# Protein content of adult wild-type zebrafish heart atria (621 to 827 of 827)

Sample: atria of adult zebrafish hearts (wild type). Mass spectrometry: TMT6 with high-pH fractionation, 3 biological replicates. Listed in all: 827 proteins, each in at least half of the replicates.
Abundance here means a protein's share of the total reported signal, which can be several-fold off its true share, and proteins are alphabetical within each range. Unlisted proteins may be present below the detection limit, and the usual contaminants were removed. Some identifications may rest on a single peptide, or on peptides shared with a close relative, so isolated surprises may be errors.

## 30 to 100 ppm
aclya; actr3; ahsg2 (Alpha-2-HS-glycoprotein 2); akr1b1.2; alcama (CD166 antigen homolog A); aldh2.1; apip (Methylthioribulose-1-phosphate dehydratase); apmap (Adipocyte plasma membrane-associated protein); atp6v1ba; atp6v1g1 (V-type proton ATPase subunit G); auh (AU RNA-binding protein/enoyl-CoA hydratase); bcap31; bckdhb; c3a.6 (Complement C3a, tandem duplicate 6); c7a; camk2d1 (Calcium/calmodulin-dependent protein kinase type II delta 1 chain); cand1; canx (Calnexin); capns1a (Calpain small subunit 1a); capza1b; casp3a; cct6a; chchd10; chchd2; ckmt1 (Creatine kinase U-type, mitochondrial); clta (Clathrin light chain); cmc1 (COX assembly mitochondrial protein); cnp.
coa7 (Cytochrome c oxidase assembly factor 7); col1a1b; coq6 (Ubiquinone biosynthesis monooxygenase COQ6, mitochondrial); cox4i1 (Cytochrome c oxidase subunit 4); crp7 (Pentraxin family member); cryl1; cst14b.1 (Cystatin-B); ctbp1; cyb5a (Cytochrome b5); dbi (Acyl-CoA-binding protein); dnm1l (Dynamin-1-like protein); ech1; eef1da (Eukaryotic Translation Elongation factor 1 delta A (guanine nucleotide exchange protein)); eef2b; ehd4; eif5a2; emd; fdx1 (Adrenodoxin, mitochondrial); fech; fkbp1ab; fxyd3 (FXYD domain-containing ion transport regulator); ganabb (Neutral alpha-glucosidase AB); gclm; gnb1l; gnb5a (Guanine nucleotide-binding protein subunit beta-5a); gng12a; gpd1a; gpd2.
h2az2a (Histone H2A.V); hexb (Beta-hexosaminidase); hint1 (Histidine triad nucleotide-binding protein 1); hmgb1a (High mobility group box 1a); hmgn7; hnrnpa1b; hnrnpm (Heterogeneous nuclear ribonucleoprotein M); hsd17b4 (Peroxisomal multifunctional enzyme type 2); hsp90ab1 (Heat shock protein HSP 90-beta); hspg2; huwe1; icn (Protein S100); ilf3 (Interleukin enhancer-binding factor 3 homolog); impa2 (Inositol-1-monophosphatase); jagn1b (Protein jagunal homolog 1-B); khsrp; kpnb3 (Importin-5); l2hgdh (L-2-hydroxyglutarate dehydrogenase, mitochondrial); lap3 (Cytosol aminopeptidase); leg1b (Protein leg1b); lgals3b; lmnb1; LOC100000713; LOC100334800 (Microfibril-associated glycoprotein 4-like); lsm8 (U6 snRNA-associated Sm-like protein LSm8); map2k1; marcksl1b (MARCKS-related protein 1-B); mt-atp8 (ATP synthase F(0) complex subunit 8).
mtarc1 (Mitochondrial amidoxime-reducing component 1); mthfd1b; mtm1; mtpn (Myotrophin); mustn1b; ncl (Nucleolin); ndufab1a; ndufb11 (NADH dehydrogenase [ubiquinone] 1 beta subcomplex subunit 11, mitochondrial); ndufb5 (NADH dehydrogenase [ubiquinone] 1 beta subcomplex subunit 5, mitochondrial); ndufc1 (NADH dehydrogenase [ubiquinone] 1 subunit C1, mitochondrial); nit2 (Omega-amidase NIT2); nomo (BOS complex subunit NOMO1); npepps; osbp (Oxysterol-binding protein); otub1b (Ubiquitin thioesterase); pabpc4; pdxkb (Pyridoxal kinase); plgrkt; prkacbb (cAMP-dependent protein kinase); prkar2aa (cAMP-dependent protein kinase type II-alpha regulatory subunit); prph; psma1 (Proteasome subunit alpha type); psmd6; ptmab (Prothymosin alpha-B); rab1ba; rbbp4 (Histone-binding protein RBBP4); rhoad (Rho-related GTP-binding protein RhoA-D); rpl12.
rpl30 (Large ribosomal subunit protein eL30); rps18 (Small ribosomal subunit protein uS13); rps19 (Small ribosomal subunit protein eS19); rps25 (Small ribosomal subunit protein eS25); rpz (Protein rapunzel); rtn1a (Reticulon); scrn2 (Secernin-2); selenoj; serbp1a (SERPINE1 mRNA-binding protein 1 isoform X1); serhl (Serine hydrolase-like protein); serpinc1 (Antithrombin-III); seta (SET nuclear proto-oncogene a); sfpq; si:ch1073-291c23.2; si:ch211-105c13.3 (Si:ch211-105c13.3); si:ch211-127i16.2; si:ch211-132g1.3; si:ch211-198n5.11; si:ch211-200p22.4 (Phosphatidylinositol-binding clathrin assembly protein); si:ch211-286b5.5 (Guanine nucleotide-binding protein subunit gamma); si:ch211-288g17.4 (Si:ch211-288g17.4); si:ch73-44m9.3; si:dkey-105h12.2; slc16a1b (Monocarboxylate transporter 1); smtnl; sncga; snta1; sptbn1.
tcp1; tgm2b; thg1l; timm13 (Mitochondrial import inner membrane translocase subunit Tim13); tktb (transketolase); tpi1a (Triosephosphate isomerase A); tubb6 (Tubulin beta chain); ube2nb (Ubiquitin-conjugating enzyme E2N-like); ugt5c2; vapal; vcla; vps35 (Vacuolar protein sorting-associated protein 35); vwa5a; vwf (von Willebrand factor); xpnpep1 (Xaa-Pro aminopeptidase 1); zgc:110843 (Uncharacterized protein LOC541492); zgc:64106.

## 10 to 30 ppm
actn3b (Actinin alpha 3b); adss2 (Adenylosuccinate synthetase isozyme 2); alad; c3b.1; cald1a; cd81a (Tetraspanin); cox6b1 (Cytochrome c oxidase subunit); cpne1 (Copine-3); csrp1a; dpysl3 (Dihydropyrimidinase-related protein 3); eif2s1b (Eukaryotic translation initiation factor 2 subunit 1); fam136a (Protein FAM136A); fn1b (Fibronectin); ftr83 (FinTRIM family, member 83); gc (Vitamin D-binding protein); hmgcl; hnrnpl; letm1 (Mitochondrial proton/calcium exchanger protein); lgals3bp.2; lrrc15; mavs (Mitochondrial antiviral-signaling protein); mcee; me1; myl9b (Myosin regulatory light polypeptide 9b); nipsnap3a (Nipsnap homolog 3A (C. elegans)); pafah1b1b (Lissencephaly-1 homolog B); pdcd5 (Programmed cell death protein 5); pfdn5.
pgam1b (Phosphoglycerate mutase); prdx5; prg4b (Proteoglycan 4b); psmd12 (26S proteasome non-ATPase regulatory subunit 12); pvalb4 (Parvalbumin); rab5ab; rgs6 (Regulator of G-protein signaling 6); rpl14 (Large ribosomal subunit protein eL14); scp2b (Sterol carrier protein 2b); syncrip; timm8a (Mitochondrial import inner membrane translocase subunit Tim8 A); tpp2 (Tripeptidyl-peptidase 2); uqcc1; vamp3; vps26bl (Vacuolar protein sorting-associated protein 26B-like); zgc:101858; zgc:77650.

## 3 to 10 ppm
lgals2a (Galectin); lhpp (Phospholysine phosphohistidine inorganic pyrophosphate phosphatase); sec22bb (Vesicle-trafficking protein SEC22b-B); si:dkey-239j18.2 (Cystein proteinase inhibitor protein salarin); uchl5.